**Sus scrofa H2A histone family member Y (H2AFY) [A0A287A402]**

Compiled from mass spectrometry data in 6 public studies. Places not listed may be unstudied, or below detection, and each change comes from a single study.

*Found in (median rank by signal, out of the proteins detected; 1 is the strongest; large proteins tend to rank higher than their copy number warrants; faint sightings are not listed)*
bladder urothelium | no. 26 of 490 (1 study)
peripheral blood mononuclear cells | no. 100 of 2800 (1 study)
proximal colon | no. 320 of 3500 (1 study)
granulosa cells | no. 380 of 4300 (1 study)
cecum | no. 500 of 3500 (1 study)
ileum | no. 660 of 3300 (1 study)
duodenum | no. 690 of 3500 (1 study)
jejunum | no. 880 of 3500 (1 study)
stomach pylorus | no. 940 of 3000 (1 study)
distal colon | no. 970 of 3200 (1 study)
stomach fundus | no. 1000 of 2400 (1 study)
right ventricle | no. 3100 of 5000 (1 study)
left atrium | no. 3200 of 5200 (1 study)
left ventricle | no. 3100 of 5000 (1 study)
right atrium | no. 3200 of 5200 (1 study)

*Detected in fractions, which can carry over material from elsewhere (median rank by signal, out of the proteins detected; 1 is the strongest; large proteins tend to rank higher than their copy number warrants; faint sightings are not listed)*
small intestine, extracellular matrix | no. 170 of 700 (1 study)